A0A480IFL7 – Keratin, type I cytoskeletal 19, Sus scrofa

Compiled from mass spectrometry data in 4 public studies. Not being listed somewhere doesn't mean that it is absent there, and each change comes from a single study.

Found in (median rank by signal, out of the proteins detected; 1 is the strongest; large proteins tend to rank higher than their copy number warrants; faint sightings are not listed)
• feces (microbial community with Sus scrofa domesticus); no. 5 of 160 (1 study)
• pituitary gland; no. 230 of 6400 (1 study)
• small intestine submucosa; no. 120 of 1300 (1 study)
• vocal fold; no. 240 of 1600 (1 study)

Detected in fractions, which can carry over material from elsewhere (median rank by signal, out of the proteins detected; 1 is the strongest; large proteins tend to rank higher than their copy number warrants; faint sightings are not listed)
• seminal plasma, extracellular vesicles; no. 230 of 1200 (1 study)